Homo sapiens WEE1, Wee1-like protein kinase

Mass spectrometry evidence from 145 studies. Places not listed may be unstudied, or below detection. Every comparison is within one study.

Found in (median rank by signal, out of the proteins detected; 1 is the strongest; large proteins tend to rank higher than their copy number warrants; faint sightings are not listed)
placenta barrier model; no. 680 of 7000 (1 study)
embryoid bodies; no. 2100 of 7200 (1 study)
SK-N-BE(2) cells (Homo sapiens with Human alphaherpesvirus 3); no. 2300 of 5600 (1 study)
K029A cells; no. 2600 of 6600 (1 study)
blastocyst; no. 2700 of 5800 (1 study)
Ramos cells; no. 2900 of 6600 (3 studies, 2400 to 3400)
germinal vesicle oocytes; no. 2800 of 6000 (1 study)
T-ALL cells; no. 3200 of 7500 (1 study)
Burkitt lymphoma tumor; no. 2600 of 4900 (1 study)
heart left ventricle; no. 2800 of 5500 (1 study)
ovarian tumor; no. 3000 of 6400 (1 study)
NCI-H1568 cells; no. 3200 of 7200 (1 study)
2-cell embryo; no. 3000 of 6100 (1 study)
colorectal tumor; no. 4000 of 10000 (1 study)
SEM cells; no. 3600 of 8100 (1 study)
vertebra bone marrow; no. 3000 of 5400 (1 study)
iPSC-derived astrocytes (Homo sapiens with JC polyomavirus); no. 3500 of 7600 (1 study)
NALM-6 cells; no. 3800 of 8100 (1 study)
stem cell-derived cerebral organoids; no. 3200 of 5600 (1 study)
K562 cells; no. 3900 of 7700 (8 studies, middle half 3000 to 4800)
SK-N-BE(2) cells; no. 3300 of 5600 (1 study)
OCI-Ly1 cells; no. 4000 of 7900 (1 study)
NT2-D1 cells; no. 3100 of 4800 (1 study)
RKO cells; no. 3800 of 7000 (1 study)
Huh7 cells (Homo sapiens with Severe acute respiratory syndrome coronavirus 2); no. 4100 of 7600 (1 study)
NCI-H929 cells; no. 4300 of 8500 (1 study)
induced pluripotent stem cells; no. 4200 of 7900 (9 studies, middle half 4100 to 4400)
D283 Med cells; no. 4700 of 9600 (1 study)
pelvis bone marrow; no. 3500 of 5500 (1 study)
22Rv1 cells; no. 4100 of 7300 (1 study)
LM2 cells; no. 4100 of 7400 (1 study)
embryonic stem cells; no. 4400 of 8100 (4 studies, 3900 to 4600)
trophectoderm-like cells; no. 4500 of 8600 (1 study)
MOLT-4 cells; no. 3700 of 5600 (2 studies, 3400 to 3900)
COR-L24 cells; no. 4600 of 8500 (1 study)
JeKo-1 cells; no. 3800 of 5500 (1 study)
MM.1S cells; no. 4200 of 7000 (3 studies, 3400 to 4500)
foreskin fibroblasts; no. 4300 of 7200 (1 study)
Hep3B2.1-7 cells; no. 4100 of 6600 (1 study)
HepG2 cells; no. 4700 of 8500 (3 studies, 3600 to 5900)
HT-29 cells; no. 4700 of 8300 (2 studies, 3700 to 5800)
Huh7 cells; no. 5200 of 9800 (3 studies, 4100 to 6600)
293T cells (Homo sapiens with Severe acute respiratory syndrome coronavirus 2); no. 4500 of 7600 (1 study)
HAP1 cells; no. 4600 of 7600 (3 studies, 4300 to 5900)
NCI-H660 cells; no. 5100 of 9500 (1 study)
KBM-7 cells; no. 4600 of 7500 (1 study)
SH-SY5Y cells; no. 5100 of 9400 (4 studies, 4200 to 6000)
CD4+ T cells; no. 4700 of 7700 (1 study)
Jurkat cells; no. 4500 of 7100 (8 studies, middle half 3900 to 4800)
293T cells; no. 4600 of 7600 (1 study)
Ishikawa cells; no. 4400 of 6800 (1 study)
glioma stem cells; no. 5000 of 8500 (2 studies, 4900 to 5000)
hESC-derived organoids; no. 4600 of 7200 (1 study)
MCF-7 cells; no. 4700 of 7400 (1 study)
HEK293T cells; no. 4800 of 8000 (2 studies, 4500 to 5100)
H460 cells; no. 4400 of 6500 (1 study)
HCT116 cells; no. 5700 of 11000 (1 study)
KYSE-270 cells; no. 5000 of 8300 (1 study)
SW1990 cells; no. 4600 of 7000 (1 study)
JJN-3 cells; no. 5100 of 8400 (1 study)
THP-1 cells; no. 4700 of 7100 (1 study)
BT-20 cells; no. 5000 of 8100 (1 study)
iPSC-derived cardiac cells; no. 4600 of 6800 (1 study)
SNU-423 cells; no. 4600 of 6600 (1 study)
1321N1 cells; no. 5800 of 11000 (1 study)
iPSC-derived cardiomyocytes; no. 5200 of 8600 (2 studies, 3800 to 6600)
IMR-90 cells; no. 4900 of 7500 (1 study)
GP2d cells; no. 4700 of 6700 (1 study)
OPM-2 cells; no. 5100 of 8100 (1 study)
MDA-MB-468 cells; no. 5400 of 8800 (2 studies, 4300 to 6400)
cancer cell lines; no. 4900 of 7300 (1 study)
LS1034 cells; no. 5100 of 7900 (1 study)
HEK293 cells; no. 5500 of 9100 (4 studies, 2500 to 6100)
Merkel cell carcinoma xenograft tumor (Homo sapiens with Mus musculus); no. 6000 of 11000 (1 study)
MEL202 R625G-DEG cells; no. 5300 of 7900 (1 study)
HEK293 Flp-In cells; no. 5500 of 8400 (1 study)
SNU-C5 cells (Homo sapiens with Escherichia coli); no. 5700 of 9100 (1 study)
Flp-In 293 cells; no. 5200 of 7700 (1 study)
SNU-C5 cells; no. 5400 of 8000 (1 study)
SK-MEL-28 cells; no. 6400 of 11000 (1 study)
Flp-In T-REx 293 cells; no. 5700 of 8300 (1 study)
ARPE-19 cells; no. 5700 of 8300 (1 study)
LS180 cells; no. 6600 of 11000 (1 study)
lymphoma cell lines; no. 6200 of 9100 (1 study)
prostate cancer cells; no. 6700 of 9600 (1 study)

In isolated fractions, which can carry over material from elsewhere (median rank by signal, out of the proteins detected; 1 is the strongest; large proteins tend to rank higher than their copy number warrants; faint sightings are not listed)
MCF-12F cells, mitochondria; no. 130 of 2100 (1 study)
T47D cells, mitochondria; no. 250 of 2100 (1 study)
MDA-MB-231 cells, mitochondria; no. 270 of 2100 (1 study)

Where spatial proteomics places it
nucleus; NCI-H1568 cells

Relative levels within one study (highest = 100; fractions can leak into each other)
BT-20 cells 100, HCC1143 cells 87, CAL-51 cells 82, HCC1419 cells 71, down to T47D cells 50
HCC1599 cells 100, SUM185PE cells 85, HCC2157 cells 79, MDA-MB-453 cells 71, down to HCC1937 cells 46
embryoid bodies 100, induced pluripotent stem cells 85, foreskin fibroblasts 33
induced pluripotent stem cells 100, HT-29 cells 45, RKO cells 43
COR-L24 cells 100, KYSE-270 cells 58, SU.86.86 cells 32, TT cells 21

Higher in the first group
human A549 cells | influenza A virus infection (18 h) vs mock | 1.7× (n=3)
cultured human cells (FamC set) | Torin plus CK2 inhibitor vs Torin alone | 1.4× (n=4)
cultured human cells (FamB set) | Torin plus CK2 inhibitor vs Torin alone | 1.7× (n=4)
adipocytes differentiated in culture from stromal vascular fraction cells of human subcutaneous adipose tissue | rosiglitazone vs solvent control | 6.5× (n=7)
human fibroblast cells | Sendai virus (6 h) vs uninfected | 1.3× (n=2)
human HEK293T cells | MLN4924 (2 µM, 6 h) vs DMSO | 2.6× (n=3)
human HEK293T cells | MLN4924 (2 µM, 24 h) vs DMSO | 4.2× (n=3)
human hTERT-RPE-1 cells synchronised with palbociclib | 6 h (S phase) vs 0 h after release from palbociclib arrest | 1.7× (n=2)
human hTERT-RPE-1 cells synchronised with palbociclib | 10 h (G2) vs 0 h after release from palbociclib arrest | 2.1× (n=2)
human hTERT-RPE-1 cells synchronised with palbociclib | 15 h (M/early G1) vs 0 h after release from palbociclib arrest | 2.1× (n=2)
human Huh7 hepatoma cells | 10 mM FAC vs untreated | 1.6× (n=4)
human Huh7 hepatoma cells | 10 mM FAC with copper vs untreated | 2× (n=4)
human IMR90 lung fibroblasts | 8 uM Bortezomib (4 h) vs untreated, proliferative cells | 1.6× (n=4)
human IMR90 lung fibroblasts | 8 uM Bortezomib (4 h) vs untreated, senescent cells | 1.6× (n=4)
human induced pluripotent stem cells 201B7 vs human dermal fibroblasts HDF1388 in culture | iPSC 201B7 vs parental dermal fibroblasts | 2× (n=3)
human iPSC-derived cardiomyocytes | day 60 vs day 5 of maturation, cTnC D65A mutant | 35× (n=3)
human K029A melanoma cells | pitavastatin plus GGPP vs pitavastatin alone, in BRAF-inhibitor resistant cells | 1.3× (n=3)
human K562 chronic myeloid leukemia cells and their imatinib-resistant derivative ImR | imatinib-resistant ImR vs parental K562, both drug-free | 1.3× (n=4)
early-stage non-small cell lung cancer tumours | large cell neuroendocrine carcinoma vs adenocarcinoma | 1.9× (n=10)
human LX-2 hepatic stellate cell line lysates | TGF-β1 vs untreated | 3× (n=6)
human MDA-MB-468 breast cancer cells | CD44 siRNA knockdown vs control | 1.4× (n=3)
human OPM2 multiple myeloma cells | 3 nM carfilzomib (16 h) vs DMSO | 1.5× (n=3)
pancreatic cells differentiated in vitro from human embryonic stem cell line HUES8 | day 59 duct-like organoids vs day 13 pancreatic progenitors | 1.4× (n=3)
human induced pluripotent stem cell-derived retinal pigment epithelium monolayers | 12 h after enzymatic dissociation vs undissociated monolayer | 2.2× (n=3)
human SK-N-BE2 neuroblastoma cells | VZV infection (48 h) vs uninfected | 2.4× (n=12)

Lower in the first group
human 1BR3-hTERT immortalized fibroblasts | 6 Gy irradiation (48 h) vs untreated, in PBRM1 knockout cells | 3.3× (n=2)
differentiated polarized monolayers of human ARPE-19 cells | LPS (24 h) vs untreated | 1.3× (n=3)
human BT474 breast cancer cells | 20 µM E2 vs untreated | 2.4× (n=4)
cultured human cells | covalent PIN1 inhibitor CL41 vs DMSO | 1.7× (n=2)
human HCT116 cells with auxin-inducible degron-tagged UPF1 | auxin-induced UPF1 depletion (18 h) vs DMSO | 1.6× (n=5)
human HCT116 cells with auxin-inducible degron-tagged UPF1 | auxin-induced UPF1 depletion (24 h) vs DMSO | 1.7× (n=4)
human HepG2 hepatoma cells | acetaminophen plus interleukin-6 vs interleukin-6 alone | 1.7× (n=3)
human HepG2 hepatoma cells | diclofenac plus interleukin-6 vs interleukin-6 alone | 1.9× (n=3)
human HepG2 hepatoma cells | diclofenac vs DMSO vehicle | 1.8× (n=3)
human HT29 colorectal cancer cells | PHD2 and GSTP1 double knockout vs control | 1.9× (n=3)
NP-40-insoluble fraction of human IMR90 lung fibroblasts | replicative senescent vs proliferative | 1.7× (n=4)
total lysate of human IMR90 lung fibroblasts | replicative senescent vs proliferative | quantified only in Proliferative (n=4)
proliferative early-passage human IMR90 lung fibroblasts | Inflachromene (5 days) vs untreated | quantified only in untreated (n=3)
proliferative early-passage human IMR90 lung fibroblasts | DMAG-17 (3 days) vs untreated | quantified only in untreated (n=3)
proliferative early-passage human IMR90 lung fibroblasts | serum starvation (0.01% FBS, 1 day) vs complete medium | 3.1× (n=3)
proliferative early-passage human IMR90 lung fibroblasts | hydrogen peroxide (2 h, lysed 24 h later) vs untreated | quantified only in untreated (n=3)
human IMR90 lung fibroblasts | replicative senescence vs proliferative | 1.7× (n=4)
human IMR90 lung fibroblasts | replicative senescence vs proliferative, both treated with 8 uM Bortezomib for 4 h | 1.7× (n=4)
human hiPSC-derived Ngn2-induced neurons vs human hiPSCs | Ngn2-induced neurons (18 days) vs hiPSCs | 2.8× (n=2)
human iPSC-derived cells carrying doxycycline-inducible NGN2, cultured feeder-free | day 7 of neuronal induction vs undifferentiated iPSCs | quantified only in iPSC (n=3)
human iPSC-derived cells carrying doxycycline-inducible NGN2, cultured feeder-free | day 14 of neuronal induction vs undifferentiated iPSCs | 2× (n=3)
laser-microdissected inner epidermis (excluding stratum corneum) of human skin biopsies | lesional psoriasis skin vs healthy control skin | 2.3× (n=8)
human iPSC-derived endothelial cells vs human induced pluripotent stem cells | iPSC-derived endothelial cells (day 21) vs undifferentiated iPSCs | quantified only in iPSC (n=3)
human induced pluripotent stem cells differentiated into keratinocytes in culture | day 17 of differentiation vs day 0 | 4.5× (n=5)
human KOLF2.1J iPSCs differentiated into neurons in culture | day 7 of neuronal differentiation vs undifferentiated iPSCs | quantified only in day 0 (n=5)
human KOLF2.1J iPSCs differentiated into neurons in culture | day 10 of neuronal differentiation vs undifferentiated iPSCs | quantified only in day 0 (n=5)
human KOLF2.1J iPSCs differentiated into neurons in culture | day 14 of neuronal differentiation vs undifferentiated iPSCs | quantified only in day 0 (n=5)
human KOLF2.1J iPSCs differentiated into neurons in culture | day 21 of neuronal differentiation vs undifferentiated iPSCs | quantified only in day 0 (n=5)
human KOLF2.1J iPSCs differentiated into neurons in culture | day 28 of neuronal differentiation vs undifferentiated iPSCs | quantified only in day 0 (n=5)
human NGN3-inducible iPSC-derived neurons (NGN3m line) differentiated in culture | day 5 vs day 3 of doxycycline-induced NGN3 differentiation | quantified only in Day 3 (n=3)
human Ff-I01 iPSCs differentiated into hepatocyte-like cells in 2D culture | day 7 of differentiation vs day 0 iPSCs | 1.7× (n=3)
human Ff-I01 iPSCs differentiated into hepatocyte-like cells in 2D culture | day 9 of differentiation vs day 0 iPSCs | 1.8× (n=3)
human Ff-I01 iPSCs differentiated into hepatocyte-like cells in 2D culture | day 11 of differentiation vs day 0 iPSCs | 2.2× (n=3)
human Ff-I01 iPSCs differentiated into hepatocyte-like cells in 2D culture | day 13 of differentiation vs day 0 iPSCs | 2.5× (n=3); this study has 2 more such comparisons
human JeKo-1 mantle cell lymphoma cells with CRISPR activation | CTL019 CAR-T cells (3 days) vs no CAR-T cells, non-targeting control | 3.3× (n=3)
human K029A melanoma cells | pitavastatin (24 h) vs DMSO, in BRAF-inhibitor resistant cells | 1.5× (n=3)
human K029A melanoma cells | chronic BRAF-inhibitor resistant vs parental, both DMSO-treated | 3.1× (n=3)
NP-40-soluble proteins of human K562 cells | heat shock (2 h recovery) vs mock shock | 1.9× (n=3)
human MEL202 uveal melanoma cells with SF3B1 R625G mutation | talazoparib (50 nM, 48 h) vs DMSO | 1.3× (n=3)
human MM.1S multiple myeloma cells | palbociclib (24 h) vs DMSO | 4.4× (n=2)
human MM.1S multiple myeloma cells | YKL-06-102 (24 h) vs DMSO | 3.8× (n=2)
human NCI-H1944 lung adenocarcinoma cells | IFN-γ (48 h) vs no IFN-γ, both with negative control siRNA | 1.3× (n=3)
human NCI-H1944 lung adenocarcinoma cells | IFN-γ (48 h) vs no IFN-γ, both with PTP4A1 siRNA | 1.8× (n=3)
human OMM2.5 uveal melanoma cells expressing Cas9 with a doxycycline-inducible CDS2 sgRNA | doxycycline-induced CDS2 knockout vs DMSO vehicle | 2.8× (n=3)
human PANC-1 pancreatic cancer cells | RMC-7977 (24 h) vs DMSO | 1.6× (n=3)
bioprinted 3D vascularized placenta barrier tissue models made from primary human trophoblasts and stroma cells | late-stage vs early-stage model | 91× (n=3)
primary human hepatocytes in culture | diclofenac (6 h) vs untreated | 2.1× (n=3)
human ReNcell neural stem cells differentiated into neurons | day 3 vs day 0 of neuronal induction, 2D culture | 2.8× (n=2)
human ReNcell neural stem cells differentiated into neurons | day 8 vs day 0 of neuronal induction, 2D culture | 2.5× (n=2)
human ReNcell neural stem cells differentiated into neurons | day 3 vs day 0 of neuronal induction, 3D culture | 3.4× (n=2)
human ReNcell neural stem cells differentiated into neurons | day 8 vs day 0 of neuronal induction, 3D culture | 2.7× (n=2)
human ReNcell neural stem cells differentiated into neurons | day 18 vs day 0 of neuronal induction, 3D culture | 2.7× (n=2)
human VL-17A cells (HepG2 derivative overexpressing alcohol dehydrogenase and CYP2E1) | 100 mM ethanol for 48 h vs untreated | 1.8× (n=5)
human WaGa Merkel cell carcinoma cells | TA shRNA knockdown vs no knockdown, both with doxycycline for 9 days | quantified only in control (n=3)

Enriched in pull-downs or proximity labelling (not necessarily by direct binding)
anti-FLAG pull-downs from human 293GP cells | FLAG-RSK3 pull-down vs empty FLAG vector pull-down | quantified only in FLAG-RSK3 (n=3)
immunoprecipitates from human chronic lymphocytic leukemia cells vs immunoprecipitates from human B-cell lysates | TCL1A antibody pull-down vs IgG isotype control | quantified only in CLL TCL1A IP (n=3)
anti-HA pull-downs from human cultured cells arrested in mitosis with nocodazole and treated with BI-2536 | PLK1-3HA pull-down vs control pull-down | quantified only in PLK1-3HA (n=6)
StcE E447D mucin pull-downs from human K562 leukemia cell lysate vs human K562 leukemia cell lysate | StcE E447D pull-down vs unenriched lysate | 8.3× (n=3)
XO44 probe pull-downs from human MV4-11 cells | 1 µM XO44 probe vs no probe (DMSO only) | quantified only in Probe only (n=2)

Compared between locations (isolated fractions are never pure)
Homo sapiens | fibroblasts vs iPSCs | 2.4× lower (n=3)
Homo sapiens | foreskin fibroblasts vs H9 embryonic stem cells | 1.4× lower (n=3)
Homo sapiens | HT-29 cells vs iPSCs | 2.2× lower (n=3)
human neural stem cells | nucleus vs whole cell input | 1.6× higher (n=4)
human neural stem cells | nucleus vs cytosol | 2× higher (n=4)
Homo sapiens | RKO cells vs iPSCs | 2.3× lower (n=3)

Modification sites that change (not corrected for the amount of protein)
S127 phosphorylation (P30291): human BL-2 Burkitt lymphoma cells | 30 min anti-IgM stimulation vs unstimulated, both with DMSO solvent | 1.8× higher (n=2)
S127 phosphorylation (P30291): human BT-474 cells | 10% serum (10 min) vs untreated | 31× higher (n=4)
S127 phosphorylation (P30291): human DLD-1 cells | 10% serum (10 min) vs untreated | 22× higher (n=4)
S127 phosphorylation (P30291): human HCT116 cells | Salmonella infection (30 min) vs uninfected | 2.4× lower (n=3)
S127 phosphorylation (P30291): human HCT116 cells | Salmonella infection (2 h) vs uninfected | 2.3× lower (n=3)
S127 phosphorylation (P30291): human HepG2 cells | 10% serum (10 min) vs untreated | 2.3× higher (n=4)
S139 phosphorylation (P30291): human BL-2 Burkitt lymphoma cells | 30 min anti-IgM stimulation vs unstimulated, both with DMSO solvent | 1.6× lower (n=2)
S139 phosphorylation (P30291): human cardiac myocytes (HCM) in culture | 10% serum (10 min) vs untreated | 7.9× lower (n=4)
S139 phosphorylation (P30291): human DLD-1 cells | 10% serum (10 min) vs untreated | 1.9× lower (n=4)
S139 phosphorylation (P30291): human NCI-H358 lung cancer cells | MRTX1257 (24 h) vs DMSO | 1.6× lower (n=4)
S139 phosphorylation (P30291): human NCI-H358 lung cancer cells | MRTX1257 (72 h) vs DMSO | 1.6× higher (n=4)
S139 phosphorylation (P30291): human HaCaT cells | 10% serum (10 min) vs untreated | 1.6× lower (n=4)
S139 phosphorylation (P30291): human HCT116 cells | Salmonella infection (30 min) vs uninfected | 1.9× lower (n=3)
S139 phosphorylation (P30291): human OVCAR5 ovarian cancer cells | cisplatin for 24 h vs untreated, V5-CT45 cells | 2.9× higher (n=4)
S139 phosphorylation (P30291): human PANC-1 pancreatic carcinoma cells | vvDD-IL2 vaccinia virus infection vs mock | 1.4× lower (n=4)
S139 phosphorylation (P30291): human retinal pigment epithelial cells | okadaic acid vs untreated | 1.6× lower (n=3)
S139 phosphorylation (P30291): human RPE-1 retinal pigment epithelial cells | DYRK1A(WT)-SFB overexpression vs parental | 4.1× lower (n=4)
S139 phosphorylation (P30291): human RPE-1 retinal pigment epithelial cells | kinase-dead DYRK1A(K188R)-SFB vs wild-type DYRK1A-SFB overexpression | 3.8× higher (n=4)
S139 phosphorylation (P30291): human pluripotent stem cells differentiating into cerebral organoids | 4 days vs 0 min of differentiation | 1.5× lower (n=4)
S139 phosphorylation (P30291): human pluripotent stem cells differentiating into cerebral organoids | 8 days vs 0 min of differentiation | 1.8× lower (n=4)
S150 phosphorylation (P30291): human NCI-H358 lung cancer cells | MRTX1257 (72 h) vs DMSO | 1.6× higher (n=4)
S150 phosphorylation (P30291): human MIA PaCa-2 pancreatic cancer cells | MRTX1257 (24 h) vs DMSO | 1.9× lower (n=4)
S150 phosphorylation (P30291): human RPE-1 retinal pigment epithelial cells | DYRK1A(WT)-SFB overexpression vs parental | 5.2× lower (n=4)
S150 phosphorylation (P30291): human RPE-1 retinal pigment epithelial cells | kinase-dead DYRK1A(K188R)-SFB vs wild-type DYRK1A-SFB overexpression | 3.5× higher (n=4)
S150 phosphorylation (P30291): human pluripotent stem cells differentiating into cerebral organoids | 4 days vs 0 min of differentiation | 2.5× lower (n=4)
S150 phosphorylation (P30291): human pluripotent stem cells differentiating into cerebral organoids | 8 days vs 0 min of differentiation | 2.7× lower (n=4)
S165 phosphorylation (P30291): FACS-sorted erythroid cells from in vitro differentiation of human CD34+ hematopoietic stem and progenitor cells | orthochromatic stage vs polychromatophilic stage | 5.5× lower (n=4)
S307 phosphorylation (P30291): human BL-2 Burkitt lymphoma cells | 30 min anti-IgM stimulation vs unstimulated, both with DMSO solvent | 2.6× higher (n=2)
S642 phosphorylation (P30291): human NCI-H358 lung cancer cells | MRTX1257 (24 h) vs DMSO | 2.1× lower (n=4)
S642 phosphorylation (P30291): human HaCaT cells | 10% serum (10 min) vs untreated | 1.5× higher (n=4)
S642 phosphorylation (P30291): human RPE-1 retinal pigment epithelial cells | DYRK1A(WT)-SFB overexpression vs parental | 2.9× lower (n=4)
S642 phosphorylation (P30291): human RPE-1 retinal pigment epithelial cells | kinase-dead DYRK1A(K188R)-SFB vs wild-type DYRK1A-SFB overexpression | 2.1× higher (n=4)
S67 phosphorylation (P30291): human BL-2 Burkitt lymphoma cells | 30 min anti-IgM stimulation vs unstimulated, both with DMSO solvent | 1.5× higher (n=2)
T173 phosphorylation (P30291): human 59M ovarian cancer cells | CT45 siRNA vs control siRNA, carboplatin | 1.6× higher (n=4)
T173 phosphorylation (P30291): human DLD-1 cells | 10% serum (10 min) vs untreated | 2.4× lower (n=4)
T173 phosphorylation (P30291): human HaCaT cells | 10% serum (10 min) vs untreated | 2.1× lower (n=4)
T187 phosphorylation (P30291): human BL-2 Burkitt lymphoma cells | 30 min anti-IgM stimulation vs unstimulated, both with DMSO solvent | 2.4× lower (n=2)
T187 phosphorylation (P30291): human HCT116 cells | Salmonella infection (30 min) vs uninfected | 3.5× lower (n=3)
T187 phosphorylation (P30291): human HCT116 cells | Salmonella infection for 2 h vs 30 min | 2.1× higher (n=3)
T190 phosphorylation (P30291): human BL-2 Burkitt lymphoma cells | 30 min anti-IgM stimulation vs unstimulated, both with DMSO solvent | 1.9× lower (n=2)
T190 phosphorylation (P30291): human BT-474 cells | 10% serum (10 min) vs untreated | 1.5× lower (n=4)
T190 phosphorylation (P30291): human DLD-1 cells | 10% serum (10 min) vs untreated | 2.1× lower (n=4)
T190 phosphorylation (P30291): human NCI-H358 lung cancer cells | MRTX1257 (24 h) vs DMSO | 2.4× lower (n=4)
T190 phosphorylation (P30291): human HCT116 cells | Salmonella infection (30 min) vs uninfected | 3.5× lower (n=3)
T190 phosphorylation (P30291): human HCT116 cells | Salmonella infection for 2 h vs 30 min | 2.1× higher (n=3)
T190 phosphorylation (P30291): human retinal pigment epithelial cells | USP7 inhibitor (4 h) vs untreated | 1.7× higher (n=2)
T190 phosphorylation (P30291): human retinal pigment epithelial cells | okadaic acid vs untreated | 1.5× higher (n=3)
T190 phosphorylation (P30291): human RPE1 epithelial cells | DYRK1B-SFB overexpression (doxycycline, 36 h) vs DYRK1B control line | 1.8× lower (n=2)
T190 phosphorylation (P30291): human RPE-1 retinal pigment epithelial cells | DYRK1A(WT)-SFB overexpression vs parental | 5.3× lower (n=4)
T190 phosphorylation (P30291): human RPE-1 retinal pigment epithelial cells | kinase-dead DYRK1A(K188R)-SFB vs wild-type DYRK1A-SFB overexpression | 4× higher (n=4)
T190 phosphorylation (P30291): human pluripotent stem cells differentiating into cerebral organoids | 4 days vs 0 min of differentiation | 1.4× lower (n=4)
T190 phosphorylation (P30291): human pluripotent stem cells differentiating into cerebral organoids | 8 days vs 0 min of differentiation | 1.7× lower (n=4)
T644 phosphorylation (P30291): human SW837 colorectal cancer cells | MRTX1257 (24 h) vs DMSO | 1.9× lower (n=4)
Y272 phosphorylation (P30291): human BL-2 Burkitt lymphoma cells | 30 min anti-IgM stimulation vs unstimulated, both with DMSO solvent | 2.2× higher (n=2)
Y646 phosphorylation (P30291): human pluripotent stem cells differentiating into cerebral organoids | 8 days vs 0 min of differentiation | 1.7× lower (n=4)